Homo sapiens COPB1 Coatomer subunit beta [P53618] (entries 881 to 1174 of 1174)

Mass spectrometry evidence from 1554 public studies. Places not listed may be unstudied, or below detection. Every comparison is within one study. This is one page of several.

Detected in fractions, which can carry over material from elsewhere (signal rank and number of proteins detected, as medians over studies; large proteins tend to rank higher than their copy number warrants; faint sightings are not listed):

* PC-3 cells, membranes; #230 of 4600 (1 study)
* EBV B lymphoblastoid cells, cell surface; #180 of 2700 (1 study)
* K562 cells, lysosomal insoluble fraction; #210 of 3600 (1 study)
* HEK293 cells, polysome fractions 9-10; #200 of 2900 (1 study)
* fibroblasts, organelles (Homo sapiens with Murine respirovirus); #320 of 6700 (1 study)
* breast fibroblasts, extracellular vesicles; #140 of 1100 (1 study)
* KOPN-8 cells, cell surface; #190 of 2100 (1 study)
* IMR-90 cells, insoluble fraction; #360 of 7300 (1 study)
* HepG2 cells, mitochondria; #170 of 1700 (1 study)
* DiFi cells, extracellular nanoparticles; #160 of 1300 (1 study)
* HEK293 cells, cytosol; #260 of 3500 (1 study)
* ARH-77 cells, cell surface; #220 of 2500 (1 study)
* LNCaP cells, extracellular vesicles; #280 of 3800 (1 study)
* MHCC97L cells, extracellular vesicles; #180 of 1500 (1 study)
* BEL-1 cells, cell surface; #230 of 2300 (1 study)
* iPSC-derived cortical neurons, insoluble fraction; #270 of 3200 (1 study)
* Ewing sarcoma xenograft tumors, plasma membrane (Homo sapiens with Mus musculus); #200 of 1800 (1 study)
* foreskin fibroblasts, cytoplasm; #360 of 5900 (1 study)
* rhabdomyosarcoma cells, membranes; #320 of 4500 (1 study)
* fibroblasts, organelles; #400 of 6700 (1 study)
* engineered vascular tissue, ECM-enriched extract (guanidine); #440 of 7800 (1 study)
* pancreatic cancer cell lines, culture medium; #340 of 4100 (1 study)
* AMO-1 cells, cell surface; #270 of 2600 (3 studies, 160 to 300)
* endothelial cells, soluble fraction; #120 of 530 (1 study)
* HEK293T cells, FUS droplets; #260 of 2400 (1 study)
* MCF-7 cells, extracellular vesicles; #250 of 2100 (3 studies, 140 to 440)
* K562 cells, NP-40-soluble fraction; #400 of 5400 (1 study)
* MM.1S cells, cell surface; #300 of 2900 (1 study)
* naive pluripotent stem cells, chromatin; #420 of 5600 (1 study)
* RS4;11 cells, cell surface; #290 of 2600 (1 study)
* engineered vascular tissue, soluble extract; #520 of 8100 (1 study)
* HEK293 cells, soluble fraction; #380 of 4300 (1 study)
* HCT116 cells, cytoplasm; #330 of 3000 (2 studies, 140 to 510)
* breast adipose tissue, extracellular vesicles; #290 of 2300 (1 study)
* REH cells, cell surface; #300 of 2300 (1 study)
* MT-2 cells, culture medium (Homo sapiens with human T-lymphotropic virus 1); #180 of 830 (1 study)
* virions (Zaire ebolavirus with Homo sapiens); #360 of 3300 (1 study)
* PC-3 cells, extracellular vesicles; #380 of 3600 (1 study)
* vascular smooth muscle cells, extracellular vesicles; #390 of 3900 (1 study)
* brain microvessels, microvessels; #260 of 1600 (1 study)
* pancreatic stellate cells, culture medium; #300 of 2100 (1 study)
* OVCAR-8 cells, cell surface; #240 of 1300 (1 study)
* cancer-associated fibroblasts, culture medium; #420 of 4100 (1 study)
* SiHa cells, cytoplasm; #310 of 2200 (1 study)
* TOM-1 cells, cell surface; #320 of 2300 (1 study)
* SUIT-2 cells, culture medium; #290 of 1900 (1 study)
* lung cancer cell lines, culture medium; #440 of 4100 (1 study)
* HF-TERT fibroblasts, cell surface (Homo sapiens with human cytomegalovirus); #280 of 1700 (1 study)
* pancreatic cancer cell lines, cell surface; #410 of 3600 (1 study)
* MHCCLM3 cells, extracellular vesicles; #260 of 1500 (1 study)
* HUVEC, culture medium; #380 of 3100 (1 study)
* colorectal cancer cell lines, culture medium; #440 of 4100 (1 study)
* cerebral cortex, microvessels; #550 of 6100 (1 study)
* HEK293T cells, extracellular vesicles; #330 of 2100 (2 studies)
* MDA-MB-231 cells, cytosol; #470 of 4200 (1 study)
* HBEC34-KT cells, culture medium; #520 of 5000 (1 study)
* BV-173 cells, cell surface; #370 of 2500 (1 study)
* SHEP21N cells, membranes; #420 of 3200 (1 study)
* SEM cells, cell surface; #360 of 2400 (1 study)
* PANC-1 cells, culture medium; #400 of 2800 (1 study)
* fibroblasts, nucleus (Homo sapiens with Murine respirovirus); #620 of 6600 (1 study)
* KG-1a cells, SMA-resistant membranes; #400 of 2700 (1 study)
* SUP-B15 cells, cell surface; #370 of 2300 (1 study)
* Caco-2 cells, extracellular vesicles; #320 of 1700 (1 study)
* Huh7 cells, culture medium; #300 of 1400 (1 study)
* retinal pigment epithelium, mitochondria-enriched fraction; #510 of 4100 (1 study)
* Huh7 cells, polysomes; #270 of 1100 (1 study)
* HIPEC cells, extracellular vesicles (Homo sapiens with Human betaherpesvirus 5); #380 of 2300 (1 study)
* spinal cord, synaptoneurosomes; #600 of 5500 (1 study)
* MDA-MB-231 cells, nucleus; #550 of 4600 (1 study)
* brain microvascular endothelial cells, extracellular vesicles; #380 of 2200 (2 studies, 320 to 450)
* fibroblasts, nucleus; #670 of 6600 (1 study)
* HEK293F cells, microsomes; #490 of 3500 (1 study)
* MDA-MB-231 cells, extracellular vesicles; #370 of 2000 (2 studies, 230 to 510)
* MDS-L cells, nucleus; #410 of 2400 (1 study)
* keratinocytes, integrin adhesion complexes; #320 of 1500 (1 study)
* ASC52telo cells, extracellular vesicles; #520 of 3700 (1 study)
* MDA-MB-468 cells, culture medium; #420 of 2400 (1 study)
* HEK293T cells, microsomes; #680 of 6400 (1 study)
* K562 cells, lysosomes; #530 of 3700 (1 study)
* cancer-associated myofibroblasts, culture medium; #280 of 1000 (1 study)
* HEK293 cells, polysome fractions 11-20; #410 of 2300 (1 study)
* liver, microsomes; #540 of 3800 (1 study)
* IMR-90 cells, lysosomes; #320 of 1300 (1 study)
* H1703 cells, culture medium; #290 of 1100 (1 study)
* P493-6 cells, membranes; #470 of 2700 (1 study)
* SU-DHL-5 cells, chromatin; #520 of 3400 (1 study)
* HEK293F cells, cytoplasm; #680 of 5700 (1 study)
* HEK293F cells, nucleus; #640 of 5100 (1 study)
* bronchial epithelial cells, mucus; #570 of 4000 (1 study)
* trophectoderm stem cells, extracellular vesicles; #430 of 2300 (1 study)
* virions (Human betaherpesvirus 5 with Homo sapiens); #430 of 2300 (2 studies, 380 to 490)
* MDA-MB-231 cells, culture medium; #470 of 2700 (3 studies, 310 to 590)
* MOLM-14 cells, extracellular vesicles; #480 of 2800 (1 study)
* nasal epithelial cells, mucus; #570 of 4000 (1 study)
* Expi293F cells, extracellular vesicles; #490 of 2900 (1 study)
* Jurkat cells, extracellular vesicles; #590 of 4100 (2 studies, 580 to 600)
* BLaER1 cells, chromatin; #640 of 4800 (1 study)
* KM12L4a cells, culture medium; #480 of 2700 (1 study)
* HCT116 cells, extracellular vesicles; #400 of 1800 (1 study)
* LS1034 cells, culture medium; #710 of 5700 (1 study)
* COLO 205 cells, extracellular vesicles; #430 of 2100 (1 study)
* Caco-2 cells, membranes; #480 of 2600 (1 study)
* HIPEC cells, extracellular vesicles; #450 of 2200 (1 study)
* BEAS-2B cells, cytoplasm; #600 of 3800 (1 study)
* iPSC-derived cardiac fibroblast matrix, decellularized extracellular matrix; #730 of 5700 (1 study)
* SK-BR-3 cells, membranes; #480 of 2500 (1 study)
* PANC-1 cells, extracellular vesicles; #500 of 2500 (1 study)
* glioblastoma cells, culture medium; #480 of 2300 (2 studies, 460 to 490)
* AGS cells, extracellular vesicles (Homo sapiens with Helicobacter pylori); #400 of 1600 (1 study)
* C-33 A cells, cytoplasm; #480 of 2300 (1 study)
* SH-SY5Y cells, mitochondria; #550 of 3000 (1 study)
* LAPC-4 cells, extracellular vesicles; #760 of 5600 (1 study)
* RPE1 cells, chromatin; #700 of 4600 (1 study)
* kidney organoids, cellular fraction; #660 of 4100 (1 study)
* THP-1 macrophages, lipid droplets; #410 of 1600 (1 study)
* blood plasma, depleted of abundant proteins; #650 of 3900 (2 studies, 550 to 760)
* ascites, extracellular vesicles; #510 of 2400 (2 studies, 360 to 650)
* hippocampus, RIPA buffer extract; #670 of 4200 (1 study)
* U2OS cells, microtubule-enriched residue; #560 of 2800 (1 study)
* AC16 cells, extracellular vesicles; #480 of 2000 (1 study)
* liver, low-speed pellet; #640 of 3600 (1 study)
* HEK293T cells, SEC61b-positive ER membrane vesicles; #440 of 1700 (1 study)
* HCT116 cells, culture medium; #530 of 2500 (1 study)
* A549 cells, culture medium; #410 of 1400 (1 study)
* HCT116 cells, membranes; #600 of 3100 (2 studies, 580 to 610)
* pancreatic cancer cell lines, nucleus; #580 of 2800 (1 study)
* HNSCC cell lines, culture medium; #600 of 3000 (1 study)
* appendix, lysosome-enriched fraction; #510 of 2100 (1 study)
* myotubes, culture medium; #550 of 2500 (1 study)
* kidney organoids, extracellular matrix; #660 of 3500 (1 study)
* NCI-H358 cells in decellularized lung scaffold, extracellular matrix extract (Homo sapiens with Rattus norvegicus); #600 of 3000 (1 study)
* adipocytes, mitochondria; #500 of 2000 (1 study)
* Caco-2 cells, culture medium; #510 of 2100 (2 studies, 510 to 520)
* T128 cells, cell surface; #590 of 2800 (1 study)
* LoVo cells, extracellular vesicles; #500 of 2000 (1 study)
* neutrophils, cytosol; #450 of 1500 (1 study)
* MIA PaCa-2 cells, culture medium; #590 of 2600 (2 studies, 480 to 690)
* RPE1 cells, DNA-protein cross-links; #540 of 2200 (1 study)
* brain microvascular endothelial cells, culture medium; #490 of 1700 (1 study)
* angular gyrus, Sarkosyl-soluble fraction; #760 of 4000 (1 study)
* HS-5 cells, culture medium; #520 of 1900 (1 study)
* HCT116 cells, nucleus; #710 of 3500 (3 studies, 650 to 850)
* MIA PaCa-2 cells, membranes; #580 of 2300 (1 study)
* SW480 cells, extracellular vesicles; #550 of 2000 (1 study)
* KE-37 cells, centrosomes; #680 of 3000 (1 study)
* HEK293F cells, cytosol; #670 of 2900 (1 study)
* PNT2 cells, membranes; #700 of 3000 (1 study)
* fetal cortex cerebroids, soluble ECM fraction; #680 of 2800 (1 study)
* T47D cells, mitochondria; #590 of 2100 (1 study)
* MDA-MB-231 cells, mitochondria; #590 of 2100 (1 study)
* MRC-5 cells, membranes; #700 of 2800 (1 study)
* HT-29 cells, extracellular vesicles; #640 of 2300 (1 study)
* H1299 cells, nuclear inclusions; #770 of 3300 (1 study)
* iPSC-derived astrocytes, culture medium; #760 of 3100 (1 study)
* iPSC-derived astrocytes, extracellular vesicles (Homo sapiens with JC polyomavirus); #820 of 3600 (1 study)
* 16HBE14o- cells, microvesicles; #850 of 3800 (1 study)
* myoblasts, membranes; #790 of 3000 (1 study)
* fetal cortex cerebroids, cellular CHAPS-soluble fraction; #750 of 2700 (1 study)
* NGP cells, plasma membrane; #1100 of 5500 (1 study)
* colorectal cancer organoids, culture medium; #880 of 3700 (1 study)
* NB-EBC1 cells, plasma membrane; #1000 of 5000 (1 study)
* glioblastoma cells, mitochondria-associated membranes; #1300 of 7500 (1 study)
* KBM-7 cells, chromatin; #850 of 3200 (1 study)
* iPSC-derived astrocytes, extracellular vesicles; #900 of 3600 (1 study)
* iPSC-derived motor neurons, synaptosomes; #880 of 3300 (1 study)
* pancreatic ductal adenocarcinoma cells, secretome; #850 of 3100 (1 study)
* cerebral cortex, synaptoneurosomes; #1200 of 5400 (1 study)
* NCCIT cells, membranes; #970 of 3400 (1 study)
* HEK293 cells, nucleoplasm; #1100 of 4000 (1 study)
* 16HBE14o- cells, microvesicles (Homo sapiens with Mycobacteroides abscessus); #1200 of 4500 (1 study)
* IMR-90 cells, soluble fraction; #1500 of 7100 (1 study)
* brain white matter, myelin; #1200 of 4600 (1 study)
* A549 cells, early endosomes (Homo sapiens with Influenza A virus); #1600 of 7400 (1 study)
* MDA-MB-231 cells, membranes; #1200 of 4300 (1 study)
* neuroblastoma xenograft, plasma membrane; #1200 of 4300 (1 study)
* angular gyrus, sarkosyl-insoluble fraction; #1700 of 7500 (1 study)
* A549 cells, late endosomes (Homo sapiens with Influenza A virus); #2100 of 7200 (1 study)

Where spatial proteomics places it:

* cytosol; U2OS cells, NCI-H727 cells, HFFF2 cells, THP-1 cells, iPSC-CMs, CFBE41o- cells, A549 cells
* cytoplasm; MRC-5 cells, fibroblasts, HCT116 cells
* dense cytosol; MRC-5 cells, fibroblasts

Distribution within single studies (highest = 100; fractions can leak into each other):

* kidney cancer cell lines 100, thyroid cancer cells 98, pleura cancer cell lines 87, soft tissue cancer cell lines 69, down to autonomic ganglia cancer cell lines 37
* hepatic stellate cells 100, liver sinusoidal endothelial cells 89, hepatocytes 89, Kupffer cells 50
* foreskin fibroblasts 100, induced pluripotent stem cells 42, embryoid bodies 40
* EBV B lymphoblastoid cells cell surface 100, KOPN-8 cells cell surface 80, BEL-1 cells cell surface 65, REH cells cell surface 64, down to BV-173 cells cell surface 36
* SD-1 cells 100, Mono-Mac-6 cells 95, THP-1 cells 89, MM6 cells 88, down to RS4;11 cells 47
* Hs 766T cells 100, AsPC-1 cells 88, PL45 cells 61, MIA PaCa-2 cells 47
* iPSC-derived endothelial cells 100, HUVEC 94, induced pluripotent stem cells 35
* fractions of trophectoderm stem cells: whole 100, nanovesicles 98, extracellular vesicles 38
* PLC/PRF/5 cells 100, HuH-6 cells 72, SNU-387 cells 72, HepG2 cells 66, down to PH5CH hepatocytes 40
* NCI-H1975 cells 100, MCF7 cells 89, LPS141 cells 84, BLM cells 83, down to K562 cells 47
* AsPC-1 cells 100, Panc 10.05 cells 97, SW1990 cells 96, PANC-1 cells 84, down to MIA PaCa-2 cells 32
* PLC/PRF/5 cells 100, Huh-6 cells 73, SNU-387 cells 71, HepG2 cells 67, down to PH5CH-LTm cells 38
* GIN28 cells 100, GIN31 cells 88, astrocytes 78, GIN8 cells 46
* PANC-1 cells 100, PANC-1 and stellate cell co-culture 98, pancreatic stellate cells 12
* bone marrow reticulocytes 100, reticulocytes 63
* fractions of neural stem cells: cytosol 100, whole 92, nucleus 34
* T47D cells mitochondria 100, MDA-MB-231 cells mitochondria 82, MCF-12F cells mitochondria 9
* fractions of MDA-MB-231 cells: blebbisomes 100, small extracellular vesicles 89, motile vesicles 83, large extracellular vesicles 40

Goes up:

* human 22Rv1 prostate cancer cells; PeS-9 (4 µM, 48 h) vs DMSO vehicle: 1.7× (n=3)
* human A549 lung carcinoma cells (lysate); actinomycin D + nutlin-3a vs untreated: 1.7× (n=3)
* ascending colon biopsies from pediatric patients; Crohn's disease affected area vs control: 1.6× (n=32)
* primary B cells isolated from human peripheral blood and cultured; EBV infection (14 days) vs uninfected: 1.3× (n=3)
* primary B cells isolated from human peripheral blood and cultured; EBV infection (28 days) vs uninfected: 1.5× (n=3)
* large extracellular vesicles isolated from blood plasma of healthy adults; 7 days storage vs immediate processing, citrate tube: 11× (n=3)
* surgically resected breast tissue from patients with triple-negative breast cancer; triple-negative breast tumor vs matched adjacent non-tumor tissue: 2.3× (n=9)
* human Calu-3 cells; SARS-CoV-2 infection (24 h) vs mock: 1.7× (n=3)
* cultured human cancer cells carrying mutant p53 R273H; p53 and p62 double knockdown vs control shRNA: 1.5× (n=2)
* urea-soluble insoluble fraction of human HEK293 cells transfected with huntingtin exon 1 constructs; Httex1 72Q-GFP vs GFP alone: 8.8× (n=3)
* human HEK293T cells; MG132 vs DMSO in cysteine-free medium: 2.5× (n=4)
* human HEK293T cells; MLN4924 vs DMSO in cysteine-free medium: 1.6× (n=4)
* human induced pluripotent stem cells undergoing hepatogenic differentiation; day 12 of hepatogenic differentiation vs day 0 undifferentiated: 1.6× (n=4)
* human induced pluripotent stem cells undergoing hepatogenic differentiation; day 12 of HC3X differentiation vs day 0 undifferentiated: 1.7× (n=4)
* human induced pluripotent stem cells undergoing hepatogenic differentiation; day 20 of HC3X differentiation vs day 0 undifferentiated: 1.6× (n=4)
* human HL-60 cells; ATRA (10 µM, 72 h) vs no ATRA, wild type: 1.5× (n=2)
* induced hepatocytes differentiated from human iPSCs in culture vs human induced pluripotent stem cells; induced hepatocytes vs iPSCs, both control: 2× (n=5)
* small extracellular vesicles from the supernatant of human iPSC-derived astrocytes; JC polyomavirus infection (day 28) vs mock infection: 1.8× (n=4)
* small extracellular vesicles from the supernatant of human iPSC-derived astrocytes; TNFα and IL-1β stimulation (14 days) vs unstimulated: 2× (n=5)
* human iPSC-derived cardiomyocytes; day 60 vs day 5 of maturation, cTnC D65A mutant: 1.6× (n=3)
* human iPSC-derived endothelial cells vs human induced pluripotent stem cells; iPSC-derived endothelial cells (day 21) vs undifferentiated iPSCs: 2.5× (n=3)
* human induced pluripotent stem cells differentiated into keratinocytes in culture; day 17 of differentiation vs day 0: 1.9× (n=5)
* human Ff-I01 iPSCs differentiated into hepatocyte-like cells in 2D culture; day 21 of differentiation vs day 0 iPSCs: 1.7× (n=3)
* human LNCaP cells grown in charcoal-stripped serum medium; 10 nM R1881 vs ethanol vehicle: 1.5× (n=3)
* surgically resected lung tissue from lung adenocarcinoma patients; lung adenocarcinoma vs matched adjacent normal lung: 1.7× (n=22)
* membrane proteins from human lung adenocarcinoma cell lines; CL1-5 cell line vs CL1-0 cell line: 2.1× (n=3)
* airway cells laser-microdissected from human lung tissue sections; fibrotic uninvolved airways vs non-fibrotic control airways: 1.8× (n=6)
* airway cells laser-microdissected from human lung tissue sections; fibrotic honeycomb airways vs non-fibrotic control airways: 3× (n=6)
* human MCF10A cells; TGF-β1 (10 days) vs untreated: 1.4× (n=2)
* serum-free culture medium of human MDA-MB-231 breast cancer cells; palbociclib (7 days) vs DMSO: 1.3× (n=3)
* human MDA-MB-231 breast cancer cells vs human MCF-10A breast epithelial cells; MDA-MB-231 triple-negative breast cancer cells vs non-tumorigenic MCF-10A cells: 1.9× (n=9)
* human MDA-MB-435 cells; CPYPP (10 µM, 24 h) vs untreated: 1.7× (n=2)
* human OMM2.5 uveal melanoma cells expressing Cas9 with a doxycycline-inducible CDS2 sgRNA; doxycycline-induced CDS2 knockout vs DMSO vehicle: 1.4× (n=3)
* human pancreatic ductal adenocarcinoma cells; JWJ-01-306 (5 days) vs DMSO: 1.6× (n=3)
* full-thickness skin biopsies from leg wounds of healthy older adults; 2 days after wounding vs 1 day after wounding: 1.4× (n=14)
* full-thickness skin biopsies from leg wounds of healthy older adults; 7 days after wounding vs 1 day after wounding: 1.6× (n=14)
* human SW1222 colorectal cancer cells; hypoxia vs normoxia, both at pH 6.4: 1.8× (n=3)
* culture supernatant of human U937 cells; TNF plus Smac mimetic plus IDN-6556 (3 h) vs untreated: 2.5× (n=4)
* culture supernatant of human U937 cells; TNF plus Smac mimetic plus IDN-6556 (7 h) vs untreated: 2× (n=4)

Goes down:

* primary human brain astrocytes cultured from healthy cortical tissue; HIV-1 and SARS-CoV-2 co-infection vs mock: 1.3× (n=3)
* extracellular matrix purified from cultured human dermal fibroblasts with inducible shRNA, treated with sorbitol; doxycycline-induced anti-PRSS35 shRNA vs anti-PRSS35 shRNA without doxycycline (DMSO): 1.9× (n=3)
* human neural stem cells differentiated in culture for 14 days vs human neural stem cells in culture; 14 days of differentiation (PBS) vs undifferentiated: 1.6× (n=3)
* human neocortex-derived neuroepithelial stem cell cultures; 120 days of differentiation vs undifferentiated stem cells: 1.6× (n=2)
* conditioned medium of human DiFi colorectal cancer cells; 3D bioreactor vs 2D plate culture, exomeres: 4.4× (n=3)
* conditioned medium of human DiFi colorectal cancer cells; 3D bioreactor vs 2D plate culture, supermeres: 8× (n=3)
* polysomes isolated from human Huh7 cells; poliovirus (4 h) vs mock: 3.5× (n=3)
* human imBMEP-A immortalized bone marrow erythroid progenitor cells; day 7 vs day 0 of differentiation: 1.7× (n=8)
* human induced pluripotent stem cells 201B7 vs human dermal fibroblasts HDF1388 in culture; iPSC 201B7 vs parental dermal fibroblasts: 1.8× (n=3)
* human Ff-I01 iPSCs differentiated into hepatocyte-like cells in 2D culture; day 7 of differentiation vs day 0 iPSCs: 1.8× (n=3)
* human Ff-I01 iPSCs differentiated into hepatocyte-like cells in 2D culture; day 9 of differentiation vs day 0 iPSCs: 1.4× (n=3)
* immortalized human KM155C25 skeletal muscle satellite cells; differentiation day 2 (48 h) vs proliferating myoblasts (day -1): 1.3× (n=3)
* immortalized human KM155C25 skeletal muscle satellite cells; differentiation day 3 (72 h) vs proliferating myoblasts (day -1): 1.5× (n=3)
* immortalized human KM155C25 skeletal muscle satellite cells; differentiation day 4 (96 h) vs proliferating myoblasts (day -1): 1.5× (n=3)
* WHO grade I meningioma tumour tissue from patients; formalin-fixed paraffin-embedded vs fresh frozen preservation: 2× (n=8)
* formalin-fixed paraffin-embedded pancreas tissue from people; acinar cell carcinoma vs normal: 1.7× (n=9)
* formalin-fixed paraffin-embedded pancreas tissue from people; pancreatoblastoma vs normal: 2.7× (n=9)
* formalin-fixed paraffin-embedded pancreas tissue from people; pancreatic ductal adenocarcinoma vs normal: 1.7× (n=9)
* laser-microdissected cells from formalin-fixed prostate tissue of a patient with signet ring cell carcinoma; signet ring carcinoma cells vs non-cancerous epithelial cells: 1.5× (n=3)
* human ReNcell neural stem cells differentiated into neurons; day 18 vs day 0 of neuronal induction, 2D culture: 1.4× (n=2)
* tissue-engineered human veins; reconditioning with whole blood vs decellularized: 2× (n=15)

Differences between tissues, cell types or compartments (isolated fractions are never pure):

* Homo sapiens A549 cells; late vs early endosomes, infected without amphotericin B: 1.5× lower (n=3)
* Homo sapiens ascites; EV-rich SEC fraction vs bulk protein SEC fraction: 21× higher (n=12)
* Homo sapiens cardiac progenitor cells extracellular vesicles; P1 subpopulation vs unfractionated bulk sEVs: 2.4× lower (n=4)
* small extracellular vesicles from human cardiac progenitor cell cultures, SEC-separated; P1 vs P2 subpopulation: 2.1× lower (n=4)
* Homo sapiens CD4+ T cells; nucleus vs cytosol, resting cells: 3.3× lower (n=3)
* Homo sapiens CD4+ T cells; membrane/organelle fraction vs cytosol, resting cells: 2.1× lower (n=3)
* cortical brain tissue of healthy adult humans; isolated cerebral vessels vs bulk cortical tissue: 2.1× higher (n=4)
* Homo sapiens cultured cells; nucleus vs cytoplasm in mock-infected cells: 4.6× lower (n=4)
* conditioned medium of human DiFi colorectal cancer cells; supermeres vs extracellular vesicle pellet, 2D culture: 2.7× lower (n=3)
* conditioned medium of human DiFi colorectal cancer cells; exomeres vs extracellular vesicle pellet, 3D culture: 3.9× lower (n=3)
* conditioned medium of human DiFi colorectal cancer cells; supermeres vs extracellular vesicle pellet, 3D culture: 17× lower (n=3)
* Homo sapiens; embryonic stem cells vs foreskin fibroblasts: 1.7× lower (n=3)
* laser-capture microdissected formalin-fixed lung tissue from humans; fibroblastic foci vs IPF alveoli: 2.4× higher (n=12)
* Homo sapiens; fibroblasts vs iPSCs: 2.4× higher (n=3)
* Homo sapiens; foreskin fibroblasts vs H9 embryonic stem cells: 1.5× higher (n=3)
* Homo sapiens; foreskin fibroblasts vs HS980 embryonic stem cells: 1.4× higher (n=3)
* Homo sapiens foreskin fibroblasts; nuclear vs cytoplasmic fraction, mock-infected: 7.1× lower (n=3)
* Homo sapiens; tumor cell regions vs cancer-associated fibroblast regions: 1.8× higher (n=3)
* Homo sapiens; immortalized HCMEC/D3 cells vs primary HBMVEC: 1.5× lower (n=3)
* Homo sapiens; HepG2 cells vs PH5CH hepatocytes: 1.6× higher (n=3)
* Homo sapiens; HUVECs vs iPSCs: 2.4× higher (n=3)
* Homo sapiens; KURAMOCHI vs NIHOVCAR3 cells: 1.7× higher (n=6)
* human neural stem cells; nucleus vs whole cell input: 2.6× lower (n=4)
* human neural stem cells; nucleus vs cytosol: 2.9× lower (n=4)
* Homo sapiens; PC3 vs 22RV1 cells, both vehicle controls in full medium: 3× higher (n=2)
* Homo sapiens; RKO cells vs iPSCs: 1.4× higher (n=3)
* human SW480 colorectal cancer cells; small extracellular vesicles vs cell lysate: 13× lower (n=3)
* human SW480 colorectal cancer cells; large extracellular vesicles vs cell lysate: 8.6× lower (n=3)
* human SW620 colorectal cancer cells; small extracellular vesicles vs cell lysate: 9.8× lower (n=3)
* human SW620 colorectal cancer cells; large extracellular vesicles vs cell lysate: 7.3× lower (n=3)
* Homo sapiens trophectoderm stem cells; extracellular vesicles vs whole cell lysate: 2.4× lower (n=6)

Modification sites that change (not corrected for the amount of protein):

* S528 phosphorylation (P53618): human PANC-1 pancreatic carcinoma cells; vvDD-IL2 vaccinia virus infection vs mock: 3.5× higher (n=4)
* S933 phosphorylation (P53618): human cardiac myocytes (HCM) in culture; 10% serum (10 min) vs untreated: 1.6× lower (n=4)
* Y521 phosphorylation (P53618): human BL-2 Burkitt lymphoma cells; 30 min anti-IgM stimulation vs unstimulated, both with DMSO solvent: 1.6× higher (n=2)
* Y521 phosphorylation (P53618): human HaCaT cells; 10% serum (10 min) vs untreated: 6.6× higher (n=4)